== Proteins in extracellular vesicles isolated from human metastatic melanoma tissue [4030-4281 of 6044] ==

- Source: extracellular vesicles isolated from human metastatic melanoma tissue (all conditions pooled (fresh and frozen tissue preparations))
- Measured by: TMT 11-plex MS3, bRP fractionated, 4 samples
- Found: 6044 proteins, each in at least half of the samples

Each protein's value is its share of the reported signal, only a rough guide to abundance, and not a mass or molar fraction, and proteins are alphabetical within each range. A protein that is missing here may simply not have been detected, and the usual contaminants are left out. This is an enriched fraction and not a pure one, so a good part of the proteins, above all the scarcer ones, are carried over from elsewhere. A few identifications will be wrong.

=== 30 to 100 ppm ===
- Abl interactor 2 (ABI2)
- Adenosine deaminase (ADA)
- Gamma-adducin (ADD3)
- Arf-GAP with GTPase, ANK repeat and PH domain-containing protein 3 (AGAP3)
- Anaphase-promoting complex subunit 10 (ANAPC10)
- AP-2 complex subunit sigma (AP2S1)
- AP-3 complex subunit sigma-1 (AP3S1)
- ADP-ribosylation factor-like protein 6 (ARL6)
- Arylsulfatase K (ARSK)
- Autophagy-related protein 2 homolog B (ATG2B)
- Atlastin-2 (ATL2)
- ATP synthase mitochondrial F1 complex assembly factor 1 (ATPAF1)
- Transcriptional regulator ATRX (ATRX)
- BRCA2 and CDKN1A-interacting protein (BCCIP)
- Seipin (BSCL2)
- BTB/POZ domain-containing protein 1 (BTBD1)
- Transcription factor BTF3 (BTF3)
- UPF0598 protein C8orf82 (C8orf82)
- Guanine nucleotide exchange factor C9orf72 (C9orf72)
- Carbonic anhydrase 4 (CA4)
- Cathelicidin antimicrobial peptide (CAMP)
- Caspase recruitment domain-containing protein 19 (CARD19)
- 3-oxoacyl-[acyl-carrier-protein] reductase (CBR4)
- Girdin (CCDC88A)
- Cyclin-Y (CCNY)
- Lymphocyte function-associated antigen 3 (CD58)
- CD82 antigen (CD82)
- Cyclin-dependent kinase 5 (CDK5)
- Cell adhesion molecule CEACAM8 (CEACAM8)
- Cell migration-inducing and hyaluronan-binding protein (CEMIP)
- Complement factor I (CFI)
- Cyclic GMP-AMP synthase (CGAS)
- Coiled-coil-helix-coiled-coil-helix domain-containing protein 2 (CHCHD2)
- Chromodomain-helicase-DNA-binding protein 1-like (CHD1L)
- Charged multivesicular body protein 6 (CHMP6)
- Carbohydrate sulfotransferase 3 (CHST3)
- CAP-Gly domain-containing linker protein 1 (CLIP1)
- Ciliary neurotrophic factor receptor subunit alpha (CNTFR)
- Collagen alpha-2(IV) chain (COL4A2)
- COMM domain-containing protein 7 (COMMD7)
- COMM domain-containing protein 9 (COMMD9)
- COP9 signalosome complex subunit 7b (COPS7B)
- Cleavage stimulation factor subunit 1 (CSTF1)
- C-terminal-binding protein 1 (CTBP1)
- DALR anticodon-binding domain-containing protein 3 (DALRD3)
- Probable ATP-dependent RNA helicase DDX56 (DDX56)
- Derlin-2 (DERL2)
- DNA fragmentation factor subunit alpha (DFFA)
- Diacylglycerol O-acyltransferase 1 (DGAT1)
- DnaJ homolog subfamily B member 14 (DNAJB14)
- DnaJ homolog subfamily C member 8 (DNAJC8)
- Diphthine--ammonia ligase (DPH6)
- tRNA-dihydrouridine(47) synthase [NAD(P)(+)]-like (DUS3L)
- Dual specificity protein phosphatase 12 (DUSP12)
- Dual specificity protein phosphatase 23 (DUSP23)
- Epidermal growth factor receptor (EGFR)
- EH domain-containing protein 3 (EHD3)
- Exonuclease 3'-5' domain-containing protein 2 (EXD2)
- Exostosin-1 (EXT1)
- FAST kinase domain-containing protein 1, mitochondrial (FASTKD1)
- Tyrosine-protein kinase Fgr (FGR)
- Forkhead box protein K2 (FOXK2)
- Ferric-chelate reductase 1 (FRRS1)
- tRNA (cytidine(32)/guanosine(34)-2'-O)-methyltransferase (FTSJ1)
- Furin (FURIN)
- Galactose-1-phosphate uridylyltransferase (GALT)
- Glutaryl-CoA dehydrogenase, mitochondrial (GCDH)
- GRB10-interacting GYF protein 2 (GIGYF2)
- GTPase IMAP family member 4 (GIMAP4)
- Glomulin (GLMN)
- Glutaredoxin-related protein 5, mitochondrial (GLRX5)
- Glutamate dehydrogenase 2, mitochondrial (GLUD2)
- Vesicle transport protein GOT1B (GOLT1B)
- GPN-loop GTPase 2 (GPN2)
- Glutathione S-transferase Mu 2 (GSTM2)
- Histone H1.1 (H1-1)
- Histone H2B type 3-B (H2BC26)
- Histone H3.3 (H3-3A)
- Histone acetyltransferase type B catalytic subunit (HAT1)
- HAUS augmin-like complex subunit 7 (HAUS7)
- HEAT repeat-containing protein 6 (HEATR6)
- Protein HGH1 homolog (HGH1)
- Abasic site processing protein HMCES (HMCES)
- Protein Hook homolog 3 (HOOK3)
- BLOC-3 complex member HPS4 (HPS4)
- Serine protease HTRA2, mitochondrial (HTRA2)
- Interferon-induced protein with tetratricopeptide repeats 5 (IFIT5)
- NF-kappa-B essential modulator (IKBKG)
- Integrator complex subunit 5 (INTS5)
- Importin-11 (IPO11)
- Iron-sulfur cluster assembly enzyme ISCU (ISCU)
- Lysine-specific demethylase 2A (KDM2A)
- KH domain-containing, RNA-binding, signal transduction-associated protein 1 (KHDRBS1)
- Importin subunit alpha-5 (KPNA1)
- LIM and calponin homology domains-containing protein 1 (LIMCH1)
- LIM domain-containing protein 1 (LIMD1)
- Phosphatidate phosphatase LPIN1 (LPIN1)
- Leucine-rich repeats and immunoglobulin-like domains protein 2 (LRIG2)
- U6 snRNA-associated Sm-like protein LSm2 (LSM2)
- Leukotriene B4 receptor 1 (LTB4R)
- Mitogen-activated protein kinase kinase kinase kinase 4 (MAP4K4)
- MAP kinase-activated protein kinase 3 (MAPKAPK3)
- E3 ubiquitin-protein ligase MARCHF5 (MARCHF5)
- MAP/microtubule affinity-regulating kinase 3 (MARK3)
- Myelin basic protein (MBP)
- Lysosomal dipeptide transporter MFSD1 (MFSD1)
- Mannose-6-phosphate isomerase (MPI)
- Large ribosomal subunit protein mL41 (MRPL41)
- Small ribosomal subunit protein uS10m (MRPS10)
- Mitochondrial carrier homolog 1 (MTCH1)
- Transcription termination factor 4, mitochondrial (MTERF4)
- Myotubularin (MTM1)
- Phosphatidylinositol-3,5-bisphosphate 3-phosphatase MTMR6 (MTMR6)
- N-alpha-acetyltransferase 30 (NAA30)
- N-alpha-acetyltransferase 50 (NAA50)
- N-acyl-phosphatidylethanolamine-hydrolyzing phospholipase D (NAPEPLD)
- Condensin-2 complex subunit D3 (NCAPD3)
- Cytoplasmic protein NCK2 (NCK2)
- NADH dehydrogenase [ubiquinone] flavoprotein 3, mitochondrial (NDUFV3)
- Serine/threonine-protein kinase Nek7 (NEK7)
- NIF3-like protein 1 (NIF3L1)
- Deaminated glutathione amidase (NIT1)
- Nucleoside diphosphate kinase homolog 7 (NME7)
- Neuronal cell adhesion molecule (NRCAM)
- Neuronal vesicle trafficking-associated protein 1 (NSG1)
- Nucleoporin Nup37 (NUP37)
- ORM1-like protein 3 (ORMDL3)
- Oxysterol-binding protein 2 (OSBP2)
- Osteoclast-stimulating factor 1 (OSTF1)
- Pantothenate kinase 2, mitochondrial (PANK2)
- Pannexin-1 (PANX1)
- Protocadherin-1 (PCDH1)
- Phosducin-like protein (PDCL)
- Pyridoxal kinase (PDXK)
- Inactive tyrosine-protein kinase PEAK1 (PEAK1)
- Peroxisomal trans-2-enoyl-CoA reductase (PECR)
- Peroxisomal membrane protein PEX13 (PEX13)
- Prefoldin subunit 2 (PFDN2)
- Lysine-specific demethylase PHF2 (PHF2)
- Protein PHTF2 (PHTF2)
- Phosphatidylinositol 4-kinase type 2-beta (PI4K2B)
- Phosphatidylinositol 4-kinase beta (PI4KB)
- GPI alpha-1,4-mannosyltransferase I, stabilizing subunit (PIGX)
- Phosphatidylinositol transfer protein alpha isoform (PITPNA)
- Pleckstrin homology domain-containing family M member 2 (PLEKHM2)
- Phospholipid phosphatase 1 (PLPP1)
- Phosphomannomutase 2 (PMM2)
- Phosphomevalonate kinase (PMVK)
- Pogo transposable element with KRAB domain (POGK)
- DNA-directed RNA polymerase III subunit RPC4 (POLR3D)
- DNA-directed RNA polymerase, mitochondrial (POLRMT)
- Peptidyl-prolyl cis-trans isomerase F, mitochondrial (PPIF)
- Protein phosphatase 1A (PPM1A)
- Protein phosphatase 1H (PPM1H)
- Protein phosphatase 1 regulatory subunit 12C (PPP1R12C)
- Protein phosphatase 1 regulatory subunit 37 (PPP1R37)
- Serine/threonine-protein phosphatase 6 regulatory subunit 1 (PPP6R1)
- Melanoma antigen preferentially expressed in tumors (PRAME)
- cAMP-dependent protein kinase catalytic subunit beta (PRKACB)
- Protein kinase C beta type (PRKCB)
- cGMP-dependent protein kinase 1 (PRKG1)
- U4/U6 small nuclear ribonucleoprotein Prp3 (PRPF3)
- Phosphoribosyl pyrophosphate synthase-associated protein 2 (PRPSAP2)
- Protein prune homolog 2 (PRUNE2)
- Proteasome subunit beta type-8 (PSMB8)
- Pentatricopeptide repeat-containing protein 1, mitochondrial (PTCD1)
- Phosphatidylserine synthase 2 (PTDSS2)
- Serine/threonine-protein phosphatase 2A activator (PTPA)
- Ras-related protein Rab-3A (RAB3A)
- Ras-related protein Rab-4B (RAB4B)
- Ras-related protein Rap-1A (RAP1A)
- Probable arginine--tRNA ligase, mitochondrial (RARS2)
- Ras GTPase-activating protein 3 (RASA3)
- Ras GTPase-activating protein nGAP (RASAL2)
- Ras guanyl-releasing protein 3 (RASGRP3)
- RB1-inducible coiled-coil protein 1 (RB1CC1)
- Retinoblastoma-binding protein 5 (RBBP5)
- RCC1-like G exchanging factor-like protein (RCC1L)
- Serine/threonine-protein kinase RIO2 (RIOK2)
- E3 ubiquitin-protein ligase RNF14 (RNF14)
- Ribosomal protein eL22-like (RPL22L1)
- Ribosomal protein eL42-like (RPL36AL)
- Large ribosomal subunit protein eL38 (RPL38)
- Ribonuclease P protein subunit p25 (RPP25)
- Ribosomal RNA processing protein 36 homolog (RRP36)
- Lathosterol oxidase (SC5D)
- Secretory carrier-associated membrane protein 2 (SCAMP2)
- Semaphorin-4C (SEMA4C)
- Septin-10 (SEPTIN10)
- Splicing factor 3A subunit 1 (SF3A1)
- Mitochondrial basic amino acids transporter (SLC25A29)
- Slit homolog 3 protein (SLIT3)
- SWI/SNF-related matrix-associated actin-dependent regulator of chromatin subfamily D member 2 (SMARCD2)
- U2 small nuclear ribonucleoprotein B'' (SNRPB2)
- Sorting nexin-13 (SNX13)
- Sorting nexin-15 (SNX15)
- Sorting nexin-17 (SNX17)
- Son of sevenless homolog 2 (SOS2)
- Transcription factor Sp1 (SP1)
- Spondin-1 (SPON1)
- Serine/arginine-rich splicing factor 9 (SRSF9)
- Protein phosphatase Slingshot homolog 3 (SSH3)
- Serine/threonine-protein kinase 24 (STK24)
- Small ubiquitin-related modifier 3 (SUMO3)
- Transcription elongation factor SPT6 (SUPT6H)
- Surfeit locus protein 1 (SURF1)
- Supervillin (SVIL)
- Tyrosine-protein kinase SYK (SYK)
- Synaptogyrin-1 (SYNGR1)
- Synaptogyrin-2 (SYNGR2)
- Synaptotagmin-like protein 2 (SYTL2)
- Protein TASOR (TASOR)
- TBC1 domain family member 10A (TBC1D10A)
- TATA box-binding protein-like 1 (TBPL1)
- Tectonic-3 (TCTN3)
- Thymocyte nuclear protein 1 (THYN1)
- Transmembrane and coiled-coil domains protein 1 (TMCC1)
- Transmembrane protein 106A (TMEM106A)
- Transmembrane protein 131-like (TMEM131L)
- Transmembrane protein 70, mitochondrial (TMEM70)
- Tumor necrosis factor alpha-induced protein 3 (TNFAIP3)
- Tensin-3 (TNS3)
- Torsin-4A (TOR4A)
- Tumor protein D52 (TPD52)
- Tumor protein p63-regulated gene 1-like protein (TPRG1L)
- Translocating chain-associated membrane protein 2 (TRAM2)
- Trafficking protein particle complex subunit 1 (TRAPPC1)
- E3 ubiquitin-protein ligase TRIM38 (TRIM38)
- Tetraspanin-15 (TSPAN15)
- Tetratricopeptide repeat protein 19, mitochondrial (TTC19)
- Tetratricopeptide repeat protein 38 (TTC38)
- Tetratricopeptide repeat protein 4 (TTC4)
- Transcription termination factor 2 (TTF2)
- Gamma-tubulin complex component 4 (TUBGCP4)
- Speckle targeted PIP5K1A-regulated poly(A) polymerase (TUT1)
- Ubiquitin-conjugating enzyme E2 E1 (UBE2E1)
- Ubiquitin-conjugating enzyme E2 L3 (UBE2L3)
- Ubiquitin-like protein 3 (UBL3)
- Ubiquilin-2 (UBQLN2)
- Ubiquitin domain-containing protein 1 (UBTD1)
- UBX domain-containing protein 1 (UBXN1)
- Regulator of nonsense transcripts 2 (UPF2)
- Cytochrome b-c1 complex subunit 9 (UQCR10)
- Probable U3 small nucleolar RNA-associated protein 11 (UTP11)
- Vesicle-associated membrane protein 4 (VAMP4)
- Vacuole membrane protein 1 (VMP1)
- Xylosyltransferase 2 (XYLT2)
- Protein yippee-like 5 (YPEL5)
- Palmitoyltransferase ZDHHC17 (ZDHHC17)
- Palmitoyltransferase ZDHHC3 (ZDHHC3)
- Zinc finger protein with KRAB and SCAN domains 8 (ZKSCAN8)
- Zinc finger protein 568 (ZNF568)